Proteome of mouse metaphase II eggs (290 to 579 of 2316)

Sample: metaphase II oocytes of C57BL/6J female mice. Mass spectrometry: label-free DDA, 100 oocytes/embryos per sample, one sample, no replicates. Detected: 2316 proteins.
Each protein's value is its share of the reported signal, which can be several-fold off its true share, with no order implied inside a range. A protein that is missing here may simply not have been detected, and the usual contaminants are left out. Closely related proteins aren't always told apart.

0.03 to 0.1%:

| gene name | name |
| --- | --- |
| Adk | Adenosine kinase |
| Atg16l1 | Autophagy-related protein 16-1 |
| Atp2c1 | Calcium-transporting ATPase type 2C member 1 |
| Copb2 | Coatomer subunit beta' |
| Cops7a | COP9 signalosome complex subunit 7a |
| Cpt2 | Carnitine O-palmitoyltransferase 2, mitochondrial |
| Cs | Citrate synthase, mitochondrial |
| Dcakd | Dephospho-CoA kinase domain-containing protein |
| Ddx3x/D1Pas1 | ATP-dependent RNA helicase DDX3X |
| Dnaja1 | DnaJ homolog subfamily A member 1 |
| Eef1b | Elongation factor 1-beta |
| Fam151a | Protein FAM151A |
| Glrx3 | Glutaredoxin-3 |
| Gsta4 | Glutathione S-transferase A4 |
| Gstt2 | Glutathione S-transferase theta-2 |
| Hadha | Trifunctional enzyme subunit alpha, mitochondrial |
| Hsd17b4 | Peroxisomal multifunctional enzyme type 2 |
| Map4 | Microtubule-associated protein 4 |
| Myo5b | Unconventional myosin-Vb |
| Pfdn2 | Prefoldin subunit 2 |
| Ppib | Peptidyl-prolyl cis-trans isomerase B |
| Psma5 | Proteasome subunit alpha type-5 |
| Rab21 | Ras-related protein Rab-21 |
| Tbc1d15 | TBC1 domain family member 15 |
| Tpmt | Thiopurine S-methyltransferase |
| Ubr4 | E3 ubiquitin-protein ligase UBR4 |
| Uchl3/Uchl4 | Ubiquitin carboxyl-terminal hydrolase isozyme L3 |
| Uso1 | General vesicular transport factor p115 |
| Usp5 | Ubiquitin carboxyl-terminal hydrolase 5 |

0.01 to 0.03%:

| gene | protein |
| --- | --- |
| Acbd3 | Golgi resident protein GCP60 |
| Aco1 | Cytoplasmic aconitate hydratase |
| Aco2 | Aconitate hydratase, mitochondrial |
| Acp1 | Low molecular weight phosphotyrosine protein phosphatase |
| Acsl1 | Long-chain-fatty-acid--CoA ligase 1 |
| Actn1 | Alpha-actinin-1 |
| Actr1a | Alpha-centractin |
| Actr2 | Actin-related protein 2 |
| Adh5 | Alcohol dehydrogenase class-3 |
| Adsl | Adenylosuccinate lyase |
| Afdn | Afadin |
| Afg3l2 | Mitochondrial inner membrane m-AAA protease component AFG3L2 |
| Ahcy | Adenosylhomocysteinase |
| Ahcyl1 | S-adenosylhomocysteine hydrolase-like protein 1 |
| Akap1 | A-kinase anchor protein 1, mitochondrial |
| Anp32b | Acidic leucine-rich nuclear phosphoprotein 32 family member B |
| Apoo | MICOS complex subunit Mic26 |
| Arcn1 | Coatomer subunit delta |
| Arf1/Arf3 | ADP-ribosylation factor 1 |
| Arl8b | ADP-ribosylation factor-like protein 8B |
| Atg5 | Autophagy protein 5 |
| Atl1 | Atlastin-1 |
| Atl3 | Atlastin-3 |
| Atp1a1 | Sodium/potassium-transporting ATPase subunit alpha-1 |
| Atp5f1c | ATP synthase F(1) complex subunit gamma, mitochondrial |
| Atp5pd | ATP synthase peripheral stalk subunit d, mitochondrial |
| Atp6v0d1 | V-type proton ATPase subunit d 1 |
| Atp6v1c1 | V-type proton ATPase subunit C 1 |
| Btf3l4 | Transcription factor BTF3 homolog 4 |
| C1qbp | Complement component 1 Q subcomponent-binding protein, mitochondrial |
| Cap1 | Adenylyl cyclase-associated protein 1 |
| Capza1 | F-actin-capping protein subunit alpha-1 |
| Cdc42 | Cell division control protein 42 homolog |
| Cdk1 | Cyclin-dependent kinase 1 |
| Cdk5 | Cyclin-dependent kinase 5 |
| Chordc1 | Cysteine and histidine-rich domain-containing protein 1 |
| Cisd1 | CDGSH iron-sulfur domain-containing protein 1 |
| Ckap5 | Cytoskeleton-associated protein 5 |
| Clic4 | Chloride intracellular channel protein 4 |
| Cltb | Clathrin light chain B |
| Copg1 | Coatomer subunit gamma-1 |
| Cops8 | COP9 signalosome complex subunit 8 |
| Cox5a | Cytochrome c oxidase subunit 5A, mitochondrial |
| Cox7a2 | Cytochrome c oxidase subunit 7A2, mitochondrial |
| Creld2 | Protein disulfide isomerase Creld2 |
| Ctps1 | CTP synthase 1 |
| Ctps2 | CTP synthase 2 |
| Cyb5a | Cytochrome b5 |
| Cyb5b | Cytochrome b5 type B |
| Dcun1d1 | DCN1-like protein 1 |
| Ddi2 | Protein DDI1 homolog 2 |
| Ddost | Dolichyl-diphosphooligosaccharide--protein glycosyltransferase 48 kDa subunit |
| Ddt | D-dopachrome decarboxylase |
| Ddx1 | ATP-dependent RNA helicase DDX1 |
| Diaph1 | Protein diaphanous homolog 1 |
| Dlgap4 | Disks large-associated protein 4 |
| Dnaja3 | DnaJ homolog subfamily A member 3, mitochondrial |
| Dnajb11 | DnaJ homolog subfamily B member 11 |
| Dtx2 | Probable E3 ubiquitin-protein ligase DTX2 |
| Echs1 | Enoyl-CoA hydratase, mitochondrial |
| Eci1 | Enoyl-CoA delta isomerase 1, mitochondrial |
| Eif2s1 | Eukaryotic translation initiation factor 2 subunit 1 |
| Eif2s3x/Eif2s3y | Eukaryotic translation initiation factor 2 subunit 3, X-linked |
| Eif4e1b | Eukaryotic translation initiation factor 4E type 1B |
| Eif4e3 | Eukaryotic translation initiation factor 4E type 3 |
| Eif5 | Eukaryotic translation initiation factor 5 |
| Elob | Elongin-B |
| Erp29 | Endoplasmic reticulum resident protein 29 |
| Etfa | Electron transfer flavoprotein subunit alpha, mitochondrial |
| Fam3c | Protein FAM3C |
| Fkbp4 | Peptidyl-prolyl cis-trans isomerase FKBP4 |
| Fxr1 | RNA-binding protein FXR1 |
| G3bp2 | Ras GTPase-activating protein-binding protein 2 |
| Gars1 | Glycine--tRNA ligase |
| Gatd3 | Glutamine amidotransferase-like class 1 domain-containing protein 3, mitochondrial |
| Gbe1 | 1,4-alpha-glucan-branching enzyme |
| Gcat | 2-amino-3-ketobutyrate coenzyme A ligase, mitochondrial |
| Get3 | ATPase GET3 |
| Gk | Glycerol kinase |
| Glmn | Glomulin |
| Glud1 | Glutamate dehydrogenase 1, mitochondrial |
| Gmps | GMP synthase [glutamine-hydrolyzing] |
| Gnai2 | Guanine nucleotide-binding protein G(i) subunit alpha-2 |
| Grhpr | Glyoxylate reductase/hydroxypyruvate reductase |
| Gys1 | Glycogen [starch] synthase, muscle |
| H2aj/H2ac12/H2ac15/… | Histone H2A.J |
| H4c1 | Histone H4 |
| Hadhb | Trifunctional enzyme subunit beta, mitochondrial |
| Hars1 | Histidine--tRNA ligase, cytoplasmic |
| Hdlbp | Vigilin |
| Hint1 | Adenosine 5'-monophosphoramidase HINT1 |
| Hmgb2 | High mobility group protein B2 |
| Hmox2 | Heme oxygenase 2 |
| Hnrnpa1 | Heterogeneous nuclear ribonucleoprotein A1 |
| Hnrnpa2b1 | Heterogeneous nuclear ribonucleoproteins A2/B1 |
| Hnrnpa3 | Heterogeneous nuclear ribonucleoprotein A3 |
| Hnrnpf | Heterogeneous nuclear ribonucleoprotein F |
| Hpcal1 | Hippocalcin-like protein 1 |
| Hspa1a/Hspa1b | Heat shock 70 kDa protein 1A |
| Hspa4l | Heat shock 70 kDa protein 4L |
| Huwe1 | E3 ubiquitin-protein ligase HUWE1 |
| Iars1 | Isoleucine--tRNA ligase, cytoplasmic |
| Idh1 | Isocitrate dehydrogenase [NADP] cytoplasmic |
| Igbp1 | Immunoglobulin-binding protein 1 |
| Impdh2 | Inosine-5'-monophosphate dehydrogenase 2 |
| Ipo9 | Importin-9 |
| Iqgap1 | Ras GTPase-activating-like protein IQGAP1 |
| Itsn2 | Intersectin-2 |
| Jpt2 | Jupiter microtubule associated homolog 2 |
| Kdm2b | Lysine-specific demethylase 2B |
| Kgd4 | Alpha-ketoglutarate dehydrogenase component 4 |
| Kif23 | Kinesin-like protein KIF23 |
| Ktn1 | Kinectin |
| Lamb1 | Laminin subunit beta-1 |
| Lamp1 | Lysosome-associated membrane glycoprotein 1 |
| Lman2 | Vesicular integral-membrane protein VIP36 |
| Lpin2 | Phosphatidate phosphatase LPIN2 |
| Lrpap1 | Alpha-2-macroglobulin receptor-associated protein |
| Lrrc47 | Leucine-rich repeat-containing protein 47 |
| Lrrc59 | Leucine-rich repeat-containing protein 59 |
| Lsm1 | U6 snRNA-associated Sm-like protein LSm1 |
| Lsm2 | U6 snRNA-associated Sm-like protein LSm2 |
| Lsm5 | U6 snRNA-associated Sm-like protein LSm5 |
| Mat2b | Methionine adenosyltransferase 2 subunit beta |
| Me2 | NAD-dependent malic enzyme, mitochondrial |
| Mms19 | MMS19 nucleotide excision repair protein homolog |
| Mtco2 | Cytochrome c oxidase subunit 2 |
| Mthfd1 | C-1-tetrahydrofolate synthase, cytoplasmic |
| Mthfd1l | Monofunctional C1-tetrahydrofolate synthase, mitochondrial |
| Mtpn | Myotrophin |
| Myl12b/Myl9 | Myosin regulatory light chain 12B |
| Nans | N-acetylneuraminate-9-phosphate synthase |
| Nap1l1 | Nucleosome assembly protein 1-like 1 |
| Napa | Alpha-soluble NSF attachment protein |
| Naxe | NAD(P)H-hydrate epimerase |
| Nceh1 | Neutral cholesterol ester hydrolase 1 |
| Ncl | Nucleolin |
| Ndufa4 | Cytochrome c oxidase subunit NDUFA4 |
| Nexn | Nexilin |
| Nipsnap2 | Protein NipSnap homolog 2 |
| Nsfl1c | NSFL1 cofactor p47 |
| Nt5c2 | Cytosolic purine 5'-nucleotidase |
| Nutf2 | Nuclear transport factor 2 |
| Oog1 | Oogenesin-1 |
| Opa1 | Dynamin-like GTPase OPA1, mitochondrial |
| Pabpc1 | Polyadenylate-binding protein 1 |
| Pacsin2 | Protein kinase C and casein kinase substrate in neurons protein 2 |
| Pafah1b3 | Platelet-activating factor acetylhydrolase IB subunit alpha1 |
| Paip1 | Polyadenylate-binding protein-interacting protein 1 |
| Parl | Presenilin-associated rhomboid-like protein, mitochondrial |
| Pc | Pyruvate carboxylase, mitochondrial |
| Pcbp2 | Poly(rC)-binding protein 2 |
| Pdcd5 | Programmed cell death protein 5 |
| Pdhb | Pyruvate dehydrogenase E1 component subunit beta, mitochondrial |
| Pdzk1 | Na(+)/H(+) exchange regulatory cofactor NHE-RF3 |
| Pfdn1 | Prefoldin subunit 1 |
| Pgam1 | Phosphoglycerate mutase 1 |
| Pgls | 6-phosphogluconolactonase |
| Pgm1 | Phosphoglucomutase-1 |
| Pgm2l1 | Glucose 1,6-bisphosphate synthase |
| Pik3r1 | Phosphatidylinositol 3-kinase regulatory subunit alpha |
| Plin3 | Perilipin-3 |
| Plxnb2 | Plexin-B2 |
| Polr2d | DNA-directed RNA polymerase II subunit RPB4 |
| Polr2g | DNA-directed RNA polymerase II subunit RPB7 |
| Ppp1ca | Serine/threonine-protein phosphatase PP1-alpha catalytic subunit |
| Ppp2ca | Serine/threonine-protein phosphatase 2A catalytic subunit alpha isoform |
| Prdx3 | Thioredoxin-dependent peroxide reductase, mitochondrial |
| Psma1 | Proteasome subunit alpha type-1 |
| Psma2 | Proteasome subunit alpha type-2 |
| Psma6 | Proteasome subunit alpha type-6 |
| Psma7 | Proteasome subunit alpha type-7 |
| Psmc1 | 26S proteasome regulatory subunit 4 |
| Psmc2 | 26S proteasome regulatory subunit 7 |
| Psmc3 | 26S proteasome regulatory subunit 6A |
| Psmc5 | 26S proteasome regulatory subunit 8 |
| Psmc6 | 26S proteasome regulatory subunit 10B |
| Psmd1 | 26S proteasome non-ATPase regulatory subunit 1 |
| Psmd11 | 26S proteasome non-ATPase regulatory subunit 11 |
| Psmd2 | 26S proteasome non-ATPase regulatory subunit 2 |
| Psmd9 | 26S proteasome non-ATPase regulatory subunit 9 |
| Psmf1 | Proteasome inhibitor PI31 subunit |
| Ptbp2 | Polypyrimidine tract-binding protein 2 |
| Pycr3 | Pyrroline-5-carboxylate reductase 3 |
| Qars1 | Glutamine--tRNA ligase |
| Qdpr | Dihydropteridine reductase |
| Rab3gap1 | Rab3 GTPase-activating protein catalytic subunit |
| Rab3gap2 | Rab3 GTPase-activating protein non-catalytic subunit |
| Rab4a | Ras-related protein Rab-4A |
| Rab5c | Ras-related protein Rab-5C |
| Rab6a | Ras-related protein Rab-6A |
| Rack1 | Small ribosomal subunit protein RACK1 |
| Rdh11 | Retinol dehydrogenase 11 |
| Relch | RAB11-binding protein RELCH |
| Rgn | Regucalcin |
| Rhoa | Transforming protein RhoA |
| Rhot1 | Mitochondrial Rho GTPase 1 |
| Rmdn3 | Regulator of microtubule dynamics protein 3 |
| Rpl12 | Large ribosomal subunit protein uL11 |
| Rpl3 | Large ribosomal subunit protein uL3 |
| Rpl4 | Large ribosomal subunit protein uL4 |
| Rplp2 | Large ribosomal subunit protein P2 |
| Rps17 | Small ribosomal subunit protein eS17 |
| Rps2 | Small ribosomal subunit protein uS5 |
| Rps3 | Small ribosomal subunit protein uS3 |
| Rps3a | Small ribosomal subunit protein eS1 |
| Rps4x | Small ribosomal subunit protein eS4 |
| Rps8 | Small ribosomal subunit protein eS8 |
| Rragc | Ras-related GTP-binding protein C |
| Rtcb | RNA-splicing ligase RtcB homolog |
| Sacm1l | Phosphatidylinositol-3-phosphatase SAC1 |
| Sae1 | SUMO-activating enzyme subunit 1 |
| Sars1 | Serine--tRNA ligase, cytoplasmic |
| Sart3 | Spliceosome associated factor 3, U4/U6 recycling protein |
| Scfd1 | Sec1 family domain-containing protein 1 |
| Sec22b | Vesicle-trafficking protein SEC22b |
| Sec31a | Protein transport protein Sec31A |
| Sh3bgrl3 | SH3 domain-binding glutamic acid-rich-like protein 3 |
| Slc25a3 | Solute carrier family 25 member 3 |
| Slc25a4 | ADP/ATP translocase 1 |
| Srm | Spermidine synthase |
| Stat3 | Signal transducer and activator of transcription 3 |
| Stoml2 | Stomatin-like protein 2, mitochondrial |
| Strn | Striatin |
| Sub1 | Activated RNA polymerase II transcriptional coactivator p15 |
| Sypl1 | Synaptophysin-like protein 1 |
| Tbca | Tubulin-specific chaperone A |
| Tcl1a | T-cell leukemia/lymphoma protein 1A |
| Timm44 | Mitochondrial import inner membrane translocase subunit TIM44 |
| Tm9sf2 | Transmembrane 9 superfamily member 2 |
| Tmed10 | Transmembrane emp24 domain-containing protein 10 |
| Tpd52l2 | Tumor protein D54 |
| Tpp2 | Tripeptidyl-peptidase 2 |
| Tsc22d1 | TSC22 domain family protein 1 |
| Tubb3 | Tubulin beta-3 chain |
| Tufm | Elongation factor Tu, mitochondrial |
| Txn2 | Thioredoxin, mitochondrial |
| Uba2 | SUMO-activating enzyme subunit 2 |
| Ube2m | NEDD8-conjugating enzyme Ubc12 |
| Ube2n | Ubiquitin-conjugating enzyme E2 N |
| Ubfd1 | Ubiquitin domain-containing protein UBFD1 |
| Ubqln1 | Ubiquilin-1 |
| Uggt1 | UDP-glucose:glycoprotein glucosyltransferase 1 |
| Upf1 | Regulator of nonsense transcripts 1 |
| Uqcrc1 | Cytochrome b-c1 complex subunit 1, mitochondrial |
| Uqcrc2 | Cytochrome b-c1 complex subunit 2, mitochondrial |
| Usp14 | Ubiquitin carboxyl-terminal hydrolase 14 |
| Usp7 | Ubiquitin carboxyl-terminal hydrolase 7 |
| Vac14 | Protein VAC14 homolog |
| Vamp7 | Vesicle-associated membrane protein 7 |
| Vbp1 | Prefoldin subunit 3 |
| Vdac1 | Non-selective voltage-gated ion channel VDAC1 |
| Vdac2 | Non-selective voltage-gated ion channel VDAC2 |
| Vps26a | Vacuolar protein sorting-associated protein 26A |
| Vps35 | Vacuolar protein sorting-associated protein 35 |
| Wdr82 | WD repeat-containing protein 82 |
| Xpo1 | Exportin-1 |
| Xpo7 | Exportin-7 |
| Ywhah | 14-3-3 protein eta |
| Zar1 | Zygote arrest protein 1 |
| Zw10 | Centromere/kinetochore protein zw10 homolog |